Title: Uncharacterized protein (PF3D7_1410700), Plasmodium falciparum

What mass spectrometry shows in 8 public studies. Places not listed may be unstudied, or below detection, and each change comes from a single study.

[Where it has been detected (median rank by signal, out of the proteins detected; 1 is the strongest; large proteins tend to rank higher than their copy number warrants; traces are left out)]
gametocytes | #360 of 4300 (1 study)
cultured cells | #440 of 3500 (3 studies, 300 to 670)
cultured cells (Plasmodium falciparum with Homo sapiens) | #570 of 2500 (1 study)
asexual blood stage (Plasmodium falciparum with Homo sapiens) | #1100 of 5900 (1 study)
stage V gametocytes | #1100 of 2300 (1 study)

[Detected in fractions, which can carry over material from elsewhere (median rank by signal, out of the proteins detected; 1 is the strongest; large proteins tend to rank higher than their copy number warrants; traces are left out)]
gametocytes, 35-45% sucrose fraction | #110 of 1700 (1 study)
gametocytes, 25-35% sucrose fraction | #120 of 1600 (1 study)
gametocytes, 45-60% sucrose fraction | #170 of 1700 (1 study)

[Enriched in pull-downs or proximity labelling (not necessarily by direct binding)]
probe 1590 pull-down vs DMSO control — probe pull-downs from saponin-freed Plasmodium falciparum 3D7 blood-stage parasites — quantified only in probe 1590 (n=3)